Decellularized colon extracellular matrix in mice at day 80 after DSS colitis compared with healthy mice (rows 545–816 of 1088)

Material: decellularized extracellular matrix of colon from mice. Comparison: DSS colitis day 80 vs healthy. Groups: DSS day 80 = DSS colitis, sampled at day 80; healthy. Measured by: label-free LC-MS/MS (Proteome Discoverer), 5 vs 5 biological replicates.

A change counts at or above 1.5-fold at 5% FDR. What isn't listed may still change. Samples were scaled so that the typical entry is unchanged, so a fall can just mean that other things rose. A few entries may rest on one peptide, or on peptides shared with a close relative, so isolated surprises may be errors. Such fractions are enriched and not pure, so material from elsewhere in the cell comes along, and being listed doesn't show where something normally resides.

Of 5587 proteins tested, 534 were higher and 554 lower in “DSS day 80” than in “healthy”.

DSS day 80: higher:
- Ap1m1 AP-1 complex subunit mu-1: 2.4x
- Coro1a Coronin-1A: 2.4x
- Lbr Delta(14)-sterol reductase LBR: 2.4x
- Thrap3 Thyroid hormone receptor-associated protein 3: 2.4x
- Dip2b Disco-interacting protein 2 homolog B: 2.4x
- H2-T23 H-2 class I histocompatibility antigen, D-37 alpha chain: 2.4x
- Snw1 SNW domain-containing protein 1: 2.4x
- Uqcrq Cytochrome b-c1 complex subunit 8: 2.4x
- Mrps18a Large ribosomal subunit protein mL66: 2.4x
- Nptx2 Neuronal pentraxin-2: 2.4x
- Cep350 Centrosome-associated protein 350: 2.4x
- Gatad2a Transcriptional repressor p66 alpha: 2.4x
- Nsun4 5-cytosine rRNA methyltransferase NSUN4: 2.3x
- Pou2f1 POU domain, class 2, transcription factor 1: 2.3x
- Ndc1 Nucleoporin NDC1: 2.3x
- Bacc1 BPTF-associated chromatin complex component 1: 2.3x
- Ttc28 Tetratricopeptide repeat protein 28: 2.3x
- Gtpbp10 GTP-binding protein 10: 2.3x
- Leng9 Leukocyte receptor cluster member 9: 2.3x
- Rps6kb1 Ribosomal protein S6 kinase beta-1: 2.3x
- Rhof Rho-related GTP-binding protein RhoF: 2.3x
- Septin9 Septin-9: 2.3x
- Rpl37 Large ribosomal subunit protein eL37: 2.3x
- Card11 Caspase recruitment domain-containing protein 11: 2.3x
- Hnrnpf Heterogeneous nuclear ribonucleoprotein F: 2.3x
- Stat4 Signal transducer and activator of transcription 4: 2.3x
- Satb2 DNA-binding protein SATB2: 2.3x
- Ifi35 Interferon-induced 35 kDa protein homolog: 2.3x
- Mecp2 Methyl-CpG-binding protein 2: 2.3x
- Igfbp7 Insulin-like growth factor-binding protein 7: 2.3x
- Fyttd1 UAP56-interacting factor: 2.3x
- Inpp5d Phosphatidylinositol 3,4,5-trisphosphate 5-phosphatase 1: 2.3x
- H2az2 Histone H2A.V: 2.3x
- Snta1 Alpha-1-syntrophin: 2.2x
- Sf1 Splicing factor 1: 2.2x
- Aste1 Single-strand DNA endonuclease ASTE1: 2.2x
- Fhod1 FH1/FH2 domain-containing protein 1: 2.2x
- Mprip Myosin phosphatase Rho-interacting protein: 2.2x
- Tra2b Transformer-2 protein homolog beta: 2.2x
- Lck Proto-oncogene tyrosine-protein kinase LCK: 2.2x
- Luzp1 Leucine zipper protein 1: 2.2x
- Lpxn Leupaxin: 2.2x
- Tubg1 Tubulin gamma-1 chain: 2.2x
- Mrpl4 Large ribosomal subunit protein uL4m: 2.2x
- Smarca2 SWI/SNF-related matrix-associated actin-dependent regulator of chromatin subfamily A member 2: 2.2x
- Adh1 Alcohol dehydrogenase 1: 2.2x
- Asap1 Arf-GAP with SH3 domain, ANK repeat and PH domain-containing protein 1: 2.2x
- Timeless Protein timeless homolog: 2.2x
- Arhgap26 Rho GTPase-activating protein 26: 2.2x
- Pals1 Protein PALS1: 2.2x
- Col28a1 Collagen alpha-1(XXVIII) chain: 2.2x
- Dnah17 Dynein axonemal heavy chain 17: 2.2x
- Srsf3 Serine/arginine-rich splicing factor 3: 2.2x
- Rbmx RNA-binding motif protein, X chromosome: 2.2x
- Cd48 CD48 antigen: 2.2x
- Gar1 H/ACA ribonucleoprotein complex subunit 1: 2.2x
- Ap2b1 AP-2 complex subunit beta: 2.2x
- Golga5 Golgin subfamily A member 5: 2.2x
- Ikzf1 DNA-binding protein Ikaros: 2.2x
- Klc2 Kinesin light chain 2: 2.2x
- Pkm Pyruvate kinase PKM: 2.1x
- Gimap8 GTPase IMAP family member 8: 2.1x
- Rhoh Rho-related GTP-binding protein RhoH: 2.1x
- Arrdc1 Arrestin domain-containing protein 1: 2.1x
- Vdac1 Non-selective voltage-gated ion channel VDAC1: 2.1x
- Cstf2t Cleavage stimulation factor subunit 2 tau variant: 2.1x
- Ckap4 Cytoskeleton-associated protein 4: 2.1x
- Ctsz Cathepsin Z: 2.1x
- Sh3glb2 Endophilin-B2: 2.1x
- Cnn2 Calponin-2: 2.1x
- Sdha Succinate dehydrogenase [ubiquinone] flavoprotein subunit, mitochondrial: 2.1x
- Erg Transcriptional regulator ERG: 2.1x
- Septin1 Septin-1: 2.1x
- Cstf1 Cleavage stimulation factor subunit 1: 2.1x
- Rnaset2b Ribonuclease T2-B: 2.1x
- Rbm27 RNA-binding protein 27: 2.1x
- Mta3 Metastasis-associated protein MTA3: 2.1x
- Ikbke Inhibitor of nuclear factor kappa-B kinase subunit epsilon: 2.1x
- Serping1 Plasma protease C1 inhibitor: 2.1x
- Sec23a Protein transport protein Sec23A: 2.1x
- Kctd10 BTB/POZ domain-containing adapter for CUL3-mediated RhoA degradation protein 3: 2.1x
- Grpel1 GrpE protein homolog 1, mitochondrial: 2.1x
- Mrps18b Small ribosomal subunit protein mS40: 2.1x
- Bub3 Mitotic checkpoint protein BUB3: 2.1x
- Rpl15 Large ribosomal subunit protein eL15: 2.1x
- Wars2 Tryptophan--tRNA ligase, mitochondrial: 2.1x
- Mrpl37 Large ribosomal subunit protein mL37: 2.1x
- Slx4 Structure-specific endonuclease subunit SLX4: 2.1x
- Rrn3 RNA polymerase I-specific transcription initiation factor RRN3: 2.1x
- Serpinc1 Antithrombin-III: 2.1x
- Fga Fibrinogen alpha chain: 2.1x
- Ttc7a Tetratricopeptide repeat protein 7A: 2x
- Cct5 T-complex protein 1 subunit epsilon: 2x
- Jchain Immunoglobulin J chain: 2x
- Pdlim2 PDZ and LIM domain protein 2: 2x
- Tstd2 Thiosulfate sulfurtransferase/rhodanese-like domain-containing protein 2: 2x
- Sptlc2 Serine palmitoyltransferase 2: 2x
- H2bc18 Histone H2B type 2-B: 2x
- Hspa1b Heat shock 70 kDa protein 1B: 2x
- Nf1 Neurofibromin: 2x
- Yy1 Transcriptional repressor protein YY1: 2x
- Hk1 Hexokinase-1: 2x
- Dapk3 Death-associated protein kinase 3: 2x
- Rpl13a Large ribosomal subunit protein uL13: 2x
- Tfeb Transcription factor EB: 2x
- Mmp14 Matrix metalloproteinase-14: 2x
- Oga Protein O-GlcNAcase: 2x
- Chmp4b Charged multivesicular body protein 4b: 2x
- Klc1 Kinesin light chain 1: 2x
- Rps27l Small ribosomal subunit protein eS27-like: 2x
- Ccdc6 Coiled-coil domain-containing protein 6: 2x
- Yap1 Transcriptional coactivator YAP1: 2x
- Mapre1 Microtubule-associated protein RP/EB family member 1: 2x
- Rps24 Small ribosomal subunit protein eS24: 2x
- Ckmt1 Creatine kinase U-type, mitochondrial: 2x
- Ruvbl1 RuvB-like 1: 2x
- Rac2 Ras-related C3 botulinum toxin substrate 2: 2x
- Cavin1 Caveolae-associated protein 1: 2x
- Celf2 CUGBP Elav-like family member 2: 2x
- Arhgef5 Rho guanine nucleotide exchange factor 5: 2x
- Mrpl9 Large ribosomal subunit protein bL9m: 2x
- Idh3g Isocitrate dehydrogenase [NAD] subunit gamma 1, mitochondrial: 1.9x
- Eif2s3x Eukaryotic translation initiation factor 2 subunit 3, X-linked: 1.9x
- Col18a1 Collagen alpha-1(XVIII) chain: 1.9x
- Aifm1 Apoptosis-inducing factor 1, mitochondrial: 1.9x
- Mtif2 Translation initiation factor IF-2, mitochondrial: 1.9x
- Malt1 Mucosa-associated lymphoid tissue lymphoma translocation protein 1 homolog: 1.9x
- Rps6ka1 Ribosomal protein S6 kinase alpha-1: 1.9x
- Synm Synemin: 1.9x
- Dtx3l E3 ubiquitin-protein ligase DTX3L: 1.9x
- Fiz1 Flt3-interacting zinc finger protein 1: 1.9x
- Cnbp CCHC-type zinc finger nucleic acid binding protein: 1.9x
- Arpc2 Actin-related protein 2/3 complex subunit 2: 1.9x
- Adar Double-stranded RNA-specific adenosine deaminase: 1.9x
- Ube2i SUMO-conjugating enzyme UBC9: 1.9x
- Atxn2l Ataxin-2-like protein: 1.9x

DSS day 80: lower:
- Nipsnap2 Protein NipSnap homolog 2: 2.5x
- Tead3 Transcriptional enhancer factor TEF-5: 2.5x
- Eny2 Transcription and mRNA export factor ENY2: 2.5x
- Appl2 DCC-interacting protein 13-beta: 2.5x
- Cul4b Cullin-4B: 2.5x
- Myrip Rab effector MyRIP: 2.5x
- Lamc3 Laminin subunit gamma-3: 2.4x
- Mcrip1 Mapk-regulated corepressor-interacting protein 1: 2.4x
- Ing4 Inhibitor of growth protein 4: 2.4x
- Ctnnbl1 Beta-catenin-like protein 1: 2.4x
- Mrc1 Macrophage mannose receptor 1: 2.4x
- Aurkb Aurora kinase B: 2.4x
- Get3 ATPase GET3: 2.4x
- Col6a5 Collagen alpha-5(VI) chain: 2.4x
- Top2a DNA topoisomerase 2-alpha: 2.4x
- Mipep Mitochondrial intermediate peptidase: 2.4x
- Snx3 Sorting nexin-3: 2.4x
- Snx24 Sorting nexin-24: 2.4x
- Senp3 Sentrin-specific protease 3: 2.4x
- Cyp2d11 Cytochrome P450 2D11: 2.4x
- Emid1 EMI domain-containing protein 1: 2.4x
- Cndp2 Cytosolic non-specific dipeptidase: 2.4x
- Mfap5 Microfibrillar-associated protein 5: 2.4x
- Dpt Dermatopontin: 2.4x
- Cog8 Conserved oligomeric Golgi complex subunit 8: 2.4x
- Eef2k Eukaryotic elongation factor 2 kinase: 2.4x
- Mrpl20 Large ribosomal subunit protein bL20m: 2.4x
- Cd47 Leukocyte surface antigen CD47: 2.4x
- Nos3 Nitric oxide synthase 3: 2.4x
- Tmub1 Transmembrane and ubiquitin-like domain-containing protein 1: 2.4x
- Tmem214 Transmembrane protein 214: 2.4x
- Atf7 Cyclic AMP-dependent transcription factor ATF-7: 2.4x
- Shprh E3 ubiquitin-protein ligase SHPRH: 2.4x
- Pmvk Phosphomevalonate kinase: 2.4x
- Bcor BCL-6 corepressor: 2.4x
- Efl1 Elongation factor-like GTPase 1: 2.3x
- Syn2 Synapsin-2: 2.3x
- Ppfibp2 Liprin-beta-2: 2.3x
- Guk1 Guanylate kinase: 2.3x
- Cpt2 Carnitine O-palmitoyltransferase 2, mitochondrial: 2.3x
- Megf6 Multiple epidermal growth factor-like domains protein 6: 2.3x
- Asah1 Acid ceramidase: 2.3x
- Glp1r Glucagon-like peptide 1 receptor: 2.3x
- Galnt2 Polypeptide N-acetylgalactosaminyltransferase 2: 2.3x
- Spr Sepiapterin reductase: 2.3x
- Col6a1 Collagen alpha-1(VI) chain: 2.3x
- Cwc15 Spliceosome-associated protein CWC15 homolog: 2.3x
- Tprn Taperin: 2.3x
- Tpr Nucleoprotein TPR: 2.3x
- Dcun1d3 DCN1-like protein 3: 2.3x
- Eif3k Eukaryotic translation initiation factor 3 subunit K: 2.2x
- Usp50 Ubiquitin carboxyl-terminal hydrolase 50: 2.2x
- Nudt6 Nucleoside diphosphate-linked moiety X motif 6: 2.2x
- Syne1 Nesprin-1: 2.2x
- Mertk Tyrosine-protein kinase Mer: 2.2x
- Ptgr1 Prostaglandin reductase 1: 2.2x
- Comt Catechol O-methyltransferase: 2.2x
- Gatd3 Glutamine amidotransferase-like class 1 domain-containing protein 3, mitochondrial: 2.2x
- Arhgef25 Rho guanine nucleotide exchange factor 25: 2.2x
- Smc3 Structural maintenance of chromosomes protein 3: 2.2x
- Fbxo30 F-box only protein 30: 2.2x
- Thbs4 Thrombospondin-4: 2.2x
- Tab1 TGF-beta-activated kinase 1 and MAP3K7-binding protein 1: 2.2x
- Ppp3ca Protein phosphatase 3 catalytic subunit alpha: 2.2x
- Dyrk1a Dual specificity tyrosine-phosphorylation-regulated kinase 1A: 2.2x
- Sphk2 Sphingosine kinase 2: 2.2x
- Ecm2 Extracellular matrix protein 2: 2.2x
- Nek1 Serine/threonine-protein kinase Nek1: 2.2x
- Lrrc49 Leucine-rich repeat-containing protein 49: 2.2x
- Snx8 Sorting nexin-8: 2.2x
- Dynlt1 Dynein light chain Tctex-type 1: 2.2x
- Pip5k1a Phosphatidylinositol 4-phosphate 5-kinase type-1 alpha: 2.2x
- Nsun2 RNA cytosine C(5)-methyltransferase NSUN2: 2.2x
- Lancl1 Glutathione S-transferase LANCL1: 2.2x
- Rif1 Telomere-associated protein RIF1: 2.2x
- Cc2d1a Coiled-coil and C2 domain-containing protein 1A: 2.2x
- Por NADPH--cytochrome P450 reductase: 2.2x
- Anxa6 Annexin A6: 2.2x
- Acbd3 Golgi resident protein GCP60: 2.2x
- Egfr Epidermal growth factor receptor: 2.2x
- Rap1gds1 Rap1 GTPase-GDP dissociation stimulator 1: 2.2x
- Pck2 Phosphoenolpyruvate carboxykinase [GTP], mitochondrial: 2.2x
- Epb41l2 Band 4.1-like protein 2: 2.2x
- Anp32b Acidic leucine-rich nuclear phosphoprotein 32 family member B: 2.2x
- Adcy8 Adenylate cyclase type 8: 2.2x
- Vars1 Valine--tRNA ligase: 2.2x
- Thbd Thrombomodulin: 2.2x
- Dst Dystonin: 2.2x
- Ripor1 Rho family-interacting cell polarization regulator 1: 2.1x
- Snrpf Small nuclear ribonucleoprotein F: 2.1x
- Sass6 Spindle assembly abnormal protein 6 homolog: 2.1x
- Smad3 Mothers against decapentaplegic homolog 3: 2.1x
- Znf281 Zinc finger protein 281: 2.1x
- Ppia Peptidyl-prolyl cis-trans isomerase A: 2.1x
- Hmox2 Heme oxygenase 2: 2.1x
- Osbpl3 Oxysterol-binding protein-related protein 3: 2.1x
- Prkca Protein kinase C alpha type: 2.1x
- Hmcn1 Hemicentin-1: 2.1x
- Phf1 PHD finger protein 1: 2.1x
- Col4a1 Collagen alpha-1(IV) chain: 2.1x
- Arhgap22 Rho GTPase-activating protein 22: 2.1x
- Acbd5 Acyl-CoA-binding domain-containing protein 5: 2.1x
- Tpm3 Tropomyosin alpha-3 chain: 2.1x
- Ezh1 Histone-lysine N-methyltransferase EZH1: 2.1x
- Mfap2 Microfibrillar-associated protein 2: 2.1x
- Top3b DNA topoisomerase 3-beta-1: 2.1x
- Supt6h Transcription elongation factor SPT6: 2.1x
- Eno1 Alpha-enolase: 2.1x
- Pdcd6 Programmed cell death protein 6: 2.1x
- Stub1 E3 ubiquitin-protein ligase CHIP: 2.1x
- Ptpre Receptor-type tyrosine-protein phosphatase epsilon: 2.1x
- Pip5k1c Phosphatidylinositol 4-phosphate 5-kinase type-1 gamma: 2.1x
- Hars1 Histidine--tRNA ligase, cytoplasmic: 2.1x
- Thy1 Thy-1 membrane glycoprotein: 2.1x
- Stard5 StAR-related lipid transfer protein 5: 2.1x
- S100a10 Protein S100-A10: 2.1x
- Arap1 Arf-GAP with Rho-GAP domain, ANK repeat and PH domain-containing protein 1: 2.1x
- Bet1 BET1 homolog: 2.1x
- Inhbe Inhibin beta E chain: 2.1x
- Ehd2 EH domain-containing protein 2: 2.1x
- Mark1 Serine/threonine-protein kinase MARK1: 2x
- Agrn Agrin: 2x
- Ncam1 Neural cell adhesion molecule 1: 2x
- Atp9a Probable phospholipid-transporting ATPase IIA: 2x
- Sh3bp4 SH3 domain-binding protein 4: 2x
- Prpf38a Pre-mRNA-splicing factor 38A: 2x
- Ddx55 ATP-dependent RNA helicase DDX55: 2x
- Ephb4 Ephrin type-B receptor 4: 2x
- Lamb1 Laminin subunit beta-1: 2x
- Art3 Ecto-ADP-ribosyltransferase 3: 2x
- Psma3 Proteasome subunit alpha type-3: 2x
- Bpnt1 3'(2'),5'-bisphosphate nucleotidase 1: 2x
- Eln Elastin: 2x
- Rab38 Ras-related protein Rab-38: 2x
- Ehd4 EH domain-containing protein 4: 2x
- Angptl2 Angiopoietin-related protein 2: 2x